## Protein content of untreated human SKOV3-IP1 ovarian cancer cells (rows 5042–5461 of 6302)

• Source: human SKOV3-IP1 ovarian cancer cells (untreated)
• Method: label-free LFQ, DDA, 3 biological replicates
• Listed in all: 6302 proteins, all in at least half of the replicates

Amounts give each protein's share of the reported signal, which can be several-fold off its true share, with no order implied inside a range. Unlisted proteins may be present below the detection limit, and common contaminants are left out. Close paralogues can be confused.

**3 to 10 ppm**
Phosphatidylserine lipase ABHD16A (ABHD16A); Monoacylglycerol lipase ABHD6 (ABHD6); Acyl-coenzyme A thioesterase 8 (ACOT8); Lysosomal acid phosphatase (ACP2); A disintegrin and metalloproteinase with thrombospondin motifs 5 (ADAMTS5); Adipogenesis regulatory factor (ADIRF); Cytosolic carboxypeptidase 1 (AGTPBP1); A-kinase anchor protein 11 (AKAP11); AKT-interacting protein (AKTIP); GDP-Man:Man(3)GlcNAc(2)-PP-Dol alpha-1,2-mannosyltransferase (ALG11); Centrosome-associated protein ALMS1 (ALMS1); Activating molecule in BECN1-regulated autophagy protein 1 (AMBRA1); Nuclear protein AMMECR1 (AMMECR1); Angiomotin-like protein 2 (AMOTL2); Anaphase-promoting complex subunit 4 (ANAPC4); Protein angel homolog 2 (ANGEL2); Ankyrin repeat and MYND domain-containing protein 2 (ANKMY2); Ankyrin repeat domain-containing protein 11 (ANKRD11); Ankyrin repeat domain-containing protein 2 (ANKRD2); Ankyrin repeat domain-containing protein 39 (ANKRD39).
Ankyrin repeat domain-containing protein 40 (ANKRD40); AP-4 complex subunit epsilon-1 (AP4E1); Apoptotic protease-activating factor 1 (APAF1); Amyloid beta precursor protein binding family B member 2 (APBB2); Adenomatous polyposis coli protein (APC); Serine/threonine-protein kinase A-Raf (ARAF); Rho GTPase-activating protein 21 (ARHGAP21); Rho GTPase-activating protein 27 (ARHGAP27); Rho guanine nucleotide exchange factor 28 (ARHGEF28); Rho guanine nucleotide exchange factor 40 (ARHGEF40); Rho guanine nucleotide exchange factor 5 (ARHGEF5); E3 ubiquitin-protein ligase ARIH2 (ARIH2); ADP-ribosylation factor-like protein 13B (ARL13B); Beta-arrestin-2 (ARRB2); Arylsulfatase B (ARSB); Ankyrin repeat and SOCS box protein 6 (ASB6); Autophagy-related protein 101 (ATG101); Autophagy-related protein 2 homolog A (ATG2A); Bcl2-associated agonist of cell death (BAD); Bcl-2 homologous antagonist/killer (BAK1).
Ubiquitin carboxyl-terminal hydrolase BAP1 (BAP1); Breast carcinoma-amplified sequence 1 (BCAS1); Dehydrogenase/reductase SDR family member 6 (BDH2); Biogenesis of lysosome-related organelles complex 1 subunit 3 (BLOC1S3); Biogenesis of lysosome-related organelles complex 1 subunit 6 (BLOC1S6); Biorientation of chromosomes in cell division protein 1 (BOD1); Bromodomain-containing protein 1 (BRD1); Uncharacterized protein C1orf198 (C1orf198); Uncharacterized protein C1orf226 (C1orf226); UPF0538 protein C2orf76 (C2orf76); Uncharacterized protein C3orf38 (C3orf38); Uncharacterized protein C6orf132 (C6orf132); UPF0415 protein C7orf25 (C7orf25); Uncharacterized protein C9orf40 (C9orf40); Caspase activity and apoptosis inhibitor 1 (CAAP1); Calcium-binding and coiled-coil domain-containing protein 1 (CALCOCO1); Calcium/calmodulin-dependent protein kinase type 1 (CAMK1); Caspase-4 (CASP4); E3 SUMO-protein ligase CBX4 (CBX4); Coiled-coil domain-containing protein 92 (CCDC92).
Coiled-coil domain-containing protein 97 (CCDC97); G2/mitotic-specific cyclin-B2 (CCNB2); Cyclin-Y (CCNY); M-phase inducer phosphatase 3 (CDC25C); Cyclin-dependent kinase 11A (CDK11A); Cyclin-dependent kinase 17 (CDK17); Protein CEBPZOS (CEBPZOS); Centromere protein T (CENPT); Centrosome-associated protein CEP250 (CEP250); Centrosomal protein of 55 kDa (CEP55); Centrin-3 (CETN3); Rab proteins geranylgeranyltransferase component A 2 (CHML); Carbohydrate sulfotransferase 2 (CHST2); Cyclin-dependent kinase 2-interacting protein (CINP); Cytoskeleton-associated protein 2-like (CKAP2L); H(+)/Cl(-) exchange transporter 3 (CLCN3); Claspin (CLSPN); Calsyntenin-1 (CLSTN1); Citramalyl-CoA lyase, mitochondrial (CLYBL); CCR4-NOT transcription complex subunit 4 (CNOT4).
CCR4-NOT transcription complex subunit 6-like (CNOT6L); Cordon-bleu protein-like 1 (COBLL1); Collagen alpha-1(V) chain (COL5A1); NADPH-dependent 3-demethoxyubiquinone 3-hydroxylase, mitochondrial (COQ7); Protein cereblon (CRBN); CREB-regulated transcription coactivator 1 (CRTC1); Cytoplasmic tRNA 2-thiolation protein 1 (CTU1); Cytoplasmic tRNA 2-thiolation protein 2 (CTU2); Cytochrome P450 2S1 (CYP2S1); Cytochrome P450 4F11 (CYP4F11); D-2-hydroxyglutarate dehydrogenase, mitochondrial (D2HGDH); Death domain-associated protein 6 (DAXX); DDB1- and CUL4-associated factor 6 (DCAF6); DNA damage-binding protein 2 (DDB2); Diacylglycerol kinase epsilon (DGKE); Dehydrogenase/reductase SDR family member 7B (DHRS7B); Distal membrane-arm assembly complex protein 2 (DMAC2); Protein kintoun (DNAAF2); DnaJ homolog subfamily C member 16 (DNAJC16); Dynamin-binding protein (DNMBP).
Zinc finger protein ubi-d4 (DPF2); Dihydropyrimidinase-related protein 4 (DPYSL4); tRNA-dihydrouridine(16/17) synthase [NAD(P)(+)]-like (DUS1L); Dual specificity protein phosphatase 23 (DUSP23); Dual specificity tyrosine-phosphorylation-regulated kinase 1A (DYRK1A/DYRK1B); Transmembrane 9 superfamily member (E9PSI1); Receptor-binding cancer antigen expressed on SiSo cells (EBAG9); EF-hand calcium-binding domain-containing protein 14 (EFCAB14); Ephrin-B1 (EFNB1); Etoposide-induced protein 2.4 homolog (EI24); ETS-related transcription factor Elf-2 (ELF2); ER membrane protein complex subunit 8 (EMC8); General transcription and DNA repair factor IIH helicase subunit XPD (ERCC2); Separin (ESPL1); Ethanolamine kinase 1 (ETNK1); Protein FAM117B (FAM117B); Constitutive coactivator of peroxisome proliferator-activated receptor gamma (FAM120B); Glycosaminoglycan xylosylkinase (FAM20B); Protein FAM8A1 (FAM8A1); F-box only protein 21 (FBXO21).
F-box only protein 42 (FBXO42); F-box only protein 6 (FBXO6); Fasciculation and elongation protein zeta-2 (FEZ2); Forkhead-associated domain-containing protein 1 (FHAD1); FHF complex subunit HOOK-interacting protein 2B (FHIP2B); Acidic fibroblast growth factor intracellular-binding protein (FIBP); Formin-binding protein 4 (FNBP4); Forkhead box protein J3 (FOXJ3); Forkhead box protein P1 (FOXP1); Ferritin light chain (FTL); Frizzled-6 (FZD6); Ganglioside-induced differentiation-associated protein 1 (GDAP1); Gem-associated protein 2 (GEMIN2); Gem-associated protein 7 (GEMIN7); Gem-associated protein 8 (GEMIN8); FAD-linked sulfhydryl oxidase ALR (GFER); Gametogenetin-binding protein 2 (GGNBP2); GH3 domain-containing protein (GHDC); Gap junction alpha-1 protein (GJA1); D-glucuronyl C5-epimerase (GLCE).
Glucocorticoid modulatory element-binding protein 1 (GMEB1); GEM-interacting protein (GMIP); Glucosamine-6-phosphate deaminase 2 (GNPDA2); Glypican-1 (GPC1); Integral membrane protein GPR180 (GPR180); G-protein coupled receptor 39 (GPR39); Protein Aster-A (GRAMD1A); GTP-binding protein 2 (GTPBP2); 2-hydroxyacyl-CoA lyase 1 (HACL1); HAUS augmin-like complex subunit 2 (HAUS2); Histone deacetylase 4 (HDAC4); Haloacid dehalogenase-like hydrolase domain-containing protein 3 (HDHD3); Probable E3 ubiquitin-protein ligase HECTD4 (HECTD4); Hypoxia-inducible factor 1-alpha inhibitor (HIF1AN); Homer protein homolog 2 (HOMER2); Homeobox protein Hox-B4 (HOXB4); HCLS1-binding protein 3 (HS1BP3); Heparan sulfate 2-O-sulfotransferase 1 (HS2ST1); Antiviral innate immune response effector IFIT1 (IFIT1); Interferon gamma receptor 1 (IFNGR1).
Intraflagellar transport protein 22 homolog (IFT22); Insulin-like growth factor 1 receptor (IGF1R); Insulin-like growth factor-binding protein 2 (IGFBP2); Protein ILRUN (ILRUN); Protein IMPACT (IMPACT); Integrator complex subunit 8 (INTS8); Interferon regulatory factor 9 (IRF9); KAT8 regulatory NSL complex subunit 3 (KANSL3); Kazrin (KAZN); Dyslexia-associated protein KIAA0319-like protein (KIAA0319L); Uncharacterized protein KIAA1143 (KIAA1143); Kinesin-like protein KIF1C (KIF1C); Histone-lysine N-methyltransferase 2D (KMT2D); Lethal(3)malignant brain tumor-like protein 2 (L3MBTL2); Lethal(3)malignant brain tumor-like protein 3 (L3MBTL3); La-related protein 6 (LARP6); Serine/threonine-protein kinase LATS1 (LATS1); Lipid droplet-associated hydrolase (LDAH); Galectin-8 (LGALS8); Lysosomal acid lipase/cholesteryl ester hydrolase (LIPA).
Leucine-rich repeat-containing protein 20 (LRRC20); Leucine-rich repeat-containing protein 42 (LRRC42); Leucine zipper transcription factor-like protein 1 (LZTFL1); Dual specificity mitogen-activated protein kinase kinase 6 (MAP2K6); Mitogen-activated protein kinase kinase kinase kinase 2 (MAP4K2); Meiosis regulator and mRNA stability factor 1 (MARF1); Methionine--tRNA ligase, mitochondrial (MARS2); Nucleotidyltransferase MB21D2 (MB21D2); Membrane-bound glycerophospholipid O-acyltransferase 2 (MBOAT2); Microspherule protein 1 (MCRS1); Mitochondrial calcium uniporter regulator 1 (MCUR1); Enoyl-[acyl-carrier-protein] reductase, mitochondrial (MECR); Mediator of RNA polymerase II transcription subunit 21 (MED21); Mediator of RNA polymerase II transcription subunit 25 (MED25); Mediator of RNA polymerase II transcription subunit 28 (MED28); Mediator of RNA polymerase II transcription subunit 31 (MED31); 12S rRNA N(4)-cytidine methyltransferase METTL15 (METTL15); Microsomal glutathione S-transferase 1 (MGST1); MOB kinase activator 3A (MOB3A); C-type mannose receptor 2 (MRC2).
Large ribosomal subunit protein uL18m (MRPL18); Large ribosomal subunit protein bL33m (MRPL33); Large ribosomal subunit protein bL35m (MRPL35); Small ribosomal subunit protein mS33 (MRPS33); Methylsterol monooxygenase 1 (MSMO1); Macrophage-stimulating protein receptor (MST1R); Homeobox protein MSX-2 (MSX2); Mitochondrial amidoxime reducing component 2 (MTARC2); Mitochondrial fission regulator 1 (MTFR1); Myotubularin-related protein 10 (MTMR10); Phosphatidylinositol-3,5-bisphosphate 3-phosphatase MTMR14 (MTMR14); Myb-related protein B (MYBL2); Unconventional myosin-XVB (MYO15B); Neurobeachin-like protein 1 (NBEAL1); Neurochondrin (NCDN); Cytoplasmic protein NCK2 (NCK2); NADH dehydrogenase [ubiquinone] 1 beta subcomplex subunit 7 (NDUFB7); Serine/threonine-protein kinase Nek6 (NEK6); Peptide-N(4)-(N-acetyl-beta-glucosaminyl)asparagine amidase (NGLY1); NHL repeat-containing protein 3 (NHLRC3).
Nuclear receptor subfamily 2 group C member 1 (NR2C1); GTPase NRas (NRAS); Nuclear receptor-binding factor 2 (NRBF2); Nuclear receptor-binding protein 2 (NRBP2); Neuropilin-1 (NRP1); Neuropilin-2 (NRP2); Kinetochore-associated protein NSL1 homolog (NSL1); Iron-sulfur cluster transfer protein NUBPL (NUBPL); NudC domain-containing protein 3 (NUDCD3); Uridine diphosphate glucose pyrophosphatase NUDT14 (NUDT14); ADP-ribose glycohydrolase OARD1 (OARD1); 2'-5'-oligoadenylate synthase 2 (OAS2); Protein odr-4 homolog (ODR4); Centriole and centriolar satellite protein OFD1 (OFD1); 2-oxoglutarate and iron-dependent oxygenase domain-containing protein 3 (OGFOD3); Opioid growth factor receptor-like protein 1 (OGFRL1); Protein Mis18-beta (OIP5); Origin recognition complex subunit 1 (ORC1); tRNA N6-adenosine threonylcarbamoyltransferase, mitochondrial (OSGEPL1); Endoplasmic reticulum protein SC65 (P3H4).
Pantothenate kinase 2, mitochondrial (PANK2); Beta-parvin (PARVB); Propionyl-CoA carboxylase alpha chain, mitochondrial (PCCA); Pericentrin (PCNT); Protein PET100 homolog, mitochondrial (PET100); CDP-diacylglycerol--glycerol-3-phosphate 3-phosphatidyltransferase, mitochondrial (PGS1); Phosphatase and actin regulator 2 (PHACTR2); Histone lysine demethylase PHF8 (PHF8); Pleckstrin homology-like domain family A member 3 (PHLDA3); Phytanoyl-CoA dioxygenase, peroxisomal (PHYH); E3 SUMO-protein ligase PIAS2 (PIAS2); Phosphatidylinositol 4,5-bisphosphate 3-kinase catalytic subunit beta isoform (PIK3CB); Phosphatidylinositol 3-kinase regulatory subunit beta (PIK3R2); Polycystin-2 (PKD2); Pleckstrin homology domain-containing family M member 2 (PLEKHM2); Perilipin-2 (PLIN2); Phospholipid phosphatase 3 (PLPP3); Arginine/serine-rich protein PNISR (PNISR); POC1 centriolar protein homolog A (POC1A); Centrosomal protein POC5 (POC5).
Protein O-glucosyltransferase 1 (POGLUT1); DNA polymerase subunit gamma-1 (POLG); DNA polymerase subunit gamma-2 (POLG2); DNA-directed RNA polymerase II subunit GRINL1A (POLR2M); Protein O-linked-mannose beta-1,2-N-acetylglucosaminyltransferase 1 (POMGNT1); Protein phosphatase 1 regulatory subunit 3D (PPP1R3D); Protein arginine N-methyltransferase 6 (PRMT6); Mitochondrial ribonuclease P catalytic subunit (PRORP); Pre-mRNA-processing factor 39 (PRPF39); Pre-mRNA-processing factor 40 homolog B (PRPF40B); Serine protease 23 (PRSS23); Prostamide/prostaglandin F synthase (PRXL2B); Pumilio homolog 2 (PUM2); Pyridine nucleotide-disulfide oxidoreductase domain-containing protein 1 (PYROXD1); Ras-related protein Rab-24 (RAB24); Ras-related protein Rab-6B (RAB6B); Rab9 effector protein with kelch motifs (RABEPK); Rab5 GDP/GTP exchange factor (RABGEF1); E3 ubiquitin-protein ligase RAD18 (RAD18); DNA repair and recombination protein RAD54B (RAD54B).
Ras-specific guanine nucleotide-releasing factor RalGPS2 (RALGPS2); Ribonucleoprotein PTB-binding 2 (RAVER2); Retinoblastoma-like protein 1 (RBL1); RNA-binding protein 5 (RBM5); REST corepressor 3 (RCOR3); DNA-binding protein REPIN1 (REPIN1); Arginine-glutamic acid dipeptide repeats protein (RERE); Reticulophagy regulator 3 (RETREG3); RAB7A-interacting MON1-CCZ1 complex subunit 1 (RIMOC1); Serine/threonine-protein kinase RIO2 (RIOK2); Zinc finger protein Rlf (RLF); E3 ubiquitin-protein ligase RNF25 (RNF25); Ras-responsive element-binding protein 1 (RREB1); Retinoic acid receptor RXR-alpha (RXRA); Protein salvador homolog 1 (SAV1); SCAN domain-containing protein 1 (SCAND1); Schwannomin-interacting protein 1 (SCHIP1); Selenocysteine lyase (SCLY); Short coiled-coil protein (SCOC); Secernin-3 (SCRN3).
Syndecan-1 (SDC1); Succinate dehydrogenase cytochrome b560 subunit, mitochondrial (SDHC); Selenoprotein N (SELENON); Selenoprotein S (SELENOS); Semaphorin-7A (SEMA7A); Secretion-regulating guanine nucleotide exchange factor (SERGEF); Serine incorporator 1 (SERINC1); Histone-lysine N-methyltransferase SETD1A (SETD1A); Histone-lysine N-methyltransferase SETDB1 (SETDB1); Histone-lysine N-methyltransferase SETMAR (SETMAR); Probable helicase senataxin (SETX); Sideroflexin-4 (SFXN4); Serine/threonine-protein kinase Sgk2 (SGK2); Protein SHQ1 homolog (SHQ1); Protein Shroom2 (SHROOM2); NAD-dependent protein deacetylase sirtuin-1 (SIRT1); Sodium-dependent phosphate transporter 1 (SLC20A1); Solute carrier family 25 member 16 (SLC25A16); Solute carrier family 38 member 10 (SLC38A10); Zinc transporter ZIP11 (SLC39A11).
Sodium/myo-inositol cotransporter (SLC5A3); Sodium-dependent multivitamin transporter (SLC5A6); Structural maintenance of chromosomes protein 1B (SMC1B); Nonsense-mediated mRNA decay factor SMG5 (SMG5); Smoothelin (SMTN); SNARE-associated protein Snapin (SNAPIN); Sorting nexin-8 (SNX8); Transcription factor SOX-17 (SOX17); Transcription factor Sp2 (SP2); Protein spire homolog 1 (SPIRE1); Protein sprouty homolog 4 (SPRY4); Spectrin beta chain, non-erythrocytic 2 (SPTBN2); StAR-related lipid transfer protein 7, mitochondrial (STARD7); Serine/threonine-protein kinase 38-like (STK38L); STE20-related kinase adapter protein alpha (STRADA); Syntaxin-2 (STX2); Syntaxin-6 (STX6); Syntaxin-binding protein 5 (STXBP5); Sulfotransferase 1C2 (SULT1C2); Transcriptional adapter 3 (TADA3).
Transcription initiation factor TFIID subunit 6 (TAF6); Transcription initiation factor TFIID subunit 8 (TAF8); Tax1-binding protein 1 (TAX1BP1); TBC1 domain family member 24 (TBC1D24); T-complex protein 11-like protein 1 (TCP11L1); Tudor domain-containing protein 3 (TDRD3); Testis development-related protein (TDRP); Transcription factor AP-2-alpha (TFAP2A/TFAP2B); Transcription factor Dp-1 (TFDP1); Probable tRNA(His) guanylyltransferase (THG1L); Thiamine-triphosphatase (THTPA); Fructose-2,6-bisphosphatase TIGAR (TIGAR); Mitochondrial import inner membrane translocase subunit Tim17-A (TIMM17A); Mitochondrial import inner membrane translocase subunit Tim21 (TIMM21); Mitochondrial import inner membrane translocase subunit Tim22 (TIMM22); Transmembrane and coiled-coil domains protein 1 (TMCC1); Transmembrane emp24 domain-containing protein 5 (TMED5); Transmembrane protein 106B (TMEM106B); Transmembrane protein 11, mitochondrial (TMEM11); Transmembrane protein 115 (TMEM115).
Transmembrane protein 160 (TMEM160); Transmembrane protein 192 (TMEM192); Transmembrane protein 201 (TMEM201); Transmembrane protein 222 (TMEM222); Transmembrane and ubiquitin-like domain-containing protein 2 (TMUB2); Tumor necrosis factor alpha-induced protein 2 (TNFAIP2); Toll-interacting protein (TOLLIP); Torsin-4A (TOR4A); Two pore channel protein 1 (TPCN1); Trafficking protein particle complex subunit 10 (TRAPPC10); Trafficking protein particle complex subunit 6B (TRAPPC6B); Tripartite motif-containing protein 2 (TRIM2); Tripartite motif-containing protein 3 (TRIM3); E3 ubiquitin-protein ligase TRIM36 (TRIM36); Tripartite motif-containing protein 5 (TRIM5); E3 ubiquitin-protein ligase TRIM58 (TRIM58); TSC22 domain family protein 3 (TSC22D3); Tetraspanin-15 (TSPAN15); Tetratricopeptide repeat protein 33 (TTC33); Tetratricopeptide repeat protein 9A (TTC9).
Alpha-tocopherol transfer protein-like (TTPAL); Speckle targeted PIP5K1A-regulated poly(A) polymerase (TUT1); Thioredoxin domain-containing protein 15 (TXNDC15); Thioredoxin reductase 2, mitochondrial (TXNRD2); Ubiquitin-conjugating enzyme E2 J1 (UBE2J1); E3 ubiquitin-protein ligase UBR3 (UBR3); UBX domain-containing protein 2B (UBXN2B); E3 ubiquitin-protein ligase UHRF2 (UHRF2); Protein unc-119 homolog A (UNC119); Ubiquinol-cytochrome c reductase complex assembly factor 6 (UQCC6); Ubiquitin-related modifier 1 (URM1); Upstream stimulatory factor 1 (USF1); Ubiquitin carboxyl-terminal hydrolase 13 (USP13); Valine--tRNA ligase, mitochondrial (VARS2); Vascular endothelial zinc finger 1 (VEZF1); Transcription cofactor vestigial-like protein 4 (VGLL4); Vacuolar ATPase assembly integral membrane protein VMA21 (VMA21); Intermembrane lipid transfer protein VPS13B (VPS13B); Vacuolar protein sorting-associated protein 37C (VPS37C); Vacuolar protein sorting-associated protein 8 homolog (VPS8).
Tryptophan--tRNA ligase, mitochondrial (WARS2); WD repeat-containing protein 54 (WDR54); PAT complex subunit Asterix (WDR83OS); WD repeat-containing protein 91 (WDR91); Endoribonuclease YbeY (YBEY); Protein yippee-like 5 (YPEL5); Transcription factor YY2 (YY2); Zinc finger and BTB domain-containing protein 11 (ZBTB11); Palmitoyltransferase ZDHHC20 (ZDHHC20); Zinc finger E-box-binding homeobox 1 (ZEB1); AN1-type zinc finger protein 5 (ZFAND5); Zinc finger MIZ domain-containing protein 1 (ZMIZ1); Zinc finger MYND domain-containing protein 11 (ZMYND11); Zinc finger protein 143 (ZNF143); Zinc finger protein 217 (ZNF217); Zinc finger protein 24 (ZNF24); Zinc finger protein 574 (ZNF574); Zinc finger protein 609 (ZNF609); Zinc finger protein 701 (ZNF701); Zinc finger HIT domain-containing protein 3 (ZNHIT3).